Title: Cecal metabolites in germ-free mice mono-colonized with Anaerostipes sp. versus germ-free mice

Germ-free adult male Swiss Webster mice were colonized with a single strain of Anaerostipes, a butyrate-producing member of the Lachnospiraceae, and cecal contents were collected nine days later. They were compared with germ-free mice from the same cohort. Metabolites were measured by reversed-phase LC-MS in positive mode against authentic standards; names joined by 'or' are unresolved isomers.

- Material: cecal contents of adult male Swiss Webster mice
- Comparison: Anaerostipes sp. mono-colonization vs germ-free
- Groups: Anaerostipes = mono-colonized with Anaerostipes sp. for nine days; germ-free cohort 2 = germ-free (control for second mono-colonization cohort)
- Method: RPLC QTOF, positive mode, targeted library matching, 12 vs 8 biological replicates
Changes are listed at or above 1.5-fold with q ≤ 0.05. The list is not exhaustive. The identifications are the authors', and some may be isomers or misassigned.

Of 104 compounds compared, 4 were higher and 4 lower in “Anaerostipes” than in “germ-free cohort 2”.

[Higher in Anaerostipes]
Aminobutyric acid: 27x, 5/5 agree, q=7e-05; Nicotinic acid or Picolinic acid: 11x, 12/12 agree, q=0.003; Riboflavin: 9.5x, 12/12 agree, q=0.02; Choline: 1.6x, 12/12 agree, q=0.03.

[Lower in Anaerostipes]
Rhamnose or Fucose: 12x, 7/7 agree, q=0.02; Galactitol or Mannitol: 10x, 12/12 agree, q=0.01; Hexosamine: 3.5x, 12/12 agree, q=7e-05; N,N-Dimethylglycine: 2.6x, 5/5 agree, q=0.01.

Aminobutyric acid, nicotinic or picolinic acid and riboflavin rise, while the sugars rhamnose or fucose and the sugar alcohols galactitol or mannitol fall, consistent with bacterial use of these carbohydrates.